Title: TPRKB TP53RK binding protein in Sus scrofa

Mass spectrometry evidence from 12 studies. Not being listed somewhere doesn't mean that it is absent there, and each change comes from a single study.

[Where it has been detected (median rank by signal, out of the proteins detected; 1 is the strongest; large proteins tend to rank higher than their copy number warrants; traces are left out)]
* pancreas: no. 1100 of 6500 (2 studies, 1100 to 1200)
* peripheral blood mononuclear cells: no. 1100 of 2800 (1 study)
* lung: no. 1700 of 6100 (1 study)
* pancreatic ductal organoids: no. 2500 of 8300 (1 study)
* liver: no. 2200 of 5600 (1 study)
* endometrium: no. 2200 of 5100 (1 study)
* longissimus dorsi muscle: no. 2200 of 5100 (1 study)
* left atrium: no. 2500 of 5200 (1 study)
* right ventricle: no. 2700 of 5000 (1 study)
* right atrium: no. 2800 of 5200 (1 study)
* heart left ventricle: no. 2300 of 3500 (1 study)
* left ventricle: no. 2800 of 5000 (1 study)
* lung: no. 2800 of 4600 (1 study)
* pituitary gland: no. 4400 of 6400 (1 study)